Cavia porcellus TPPP – Uncharacterized protein

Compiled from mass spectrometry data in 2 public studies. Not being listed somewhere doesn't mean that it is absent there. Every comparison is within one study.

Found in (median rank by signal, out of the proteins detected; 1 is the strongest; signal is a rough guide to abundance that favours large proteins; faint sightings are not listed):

retina | #1600 of 6600 (1 study)
sclera | #3600 of 6100 (1 study)
choroid | #4000 of 6700 (1 study)

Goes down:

left ventricle free wall of guinea pig hearts; aortic constriction plus isoproterenol heart failure vs sham control: 2-fold (n=4)

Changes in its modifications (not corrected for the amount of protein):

S161 phosphorylation (XP_003462148.1): left ventricle free wall of guinea pig hearts; aortic constriction plus isoproterenol heart failure vs sham control: 1.9-fold lower (n=4)
S161 phosphorylation (XP_003462148.1): left ventricle free wall of guinea pig hearts; SB p38 inhibitor treatment vs no inhibitor, both in aortic constriction plus isoproterenol heart failure: 1.9-fold higher (n=4)